# SPCS1 (Signal peptidase complex subunit 1) in Sus scrofa

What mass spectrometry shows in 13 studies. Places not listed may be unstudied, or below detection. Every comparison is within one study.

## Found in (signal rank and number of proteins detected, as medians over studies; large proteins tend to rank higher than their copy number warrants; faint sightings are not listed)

  liver  no. 670 of 5600 (1 study)
  lung  no. 800 of 6100 (1 study)
  anterior pituitary cells  no. 960 of 6400 (1 study)
  pancreas  no. 1200 of 6500 (2 studies, 770 to 1600)
  adenohypophysis  no. 750 of 2600 (1 study)
  pancreatic ductal organoids  no. 1400 of 8300 (1 study)
  proximal colon  no. 1300 of 3500 (1 study)
  granulosa cells  no. 1300 of 3100 (1 study)
  lung  no. 1900 of 4600 (1 study)
  stomach pylorus  no. 1500 of 3000 (1 study)
  peripheral blood mononuclear cells  no. 1600 of 2800 (1 study)
  ileum  no. 1900 of 3300 (1 study)
  cecum  no. 2000 of 3500 (1 study)
  jejunum  no. 2200 of 3500 (1 study)
  endometrium  no. 2700 of 5100 (1 study)
  distal colon  no. 2200 of 3200 (1 study)
  left atrium  no. 3000 of 5200 (1 study)
  right ventricle  no. 3100 of 5000 (1 study)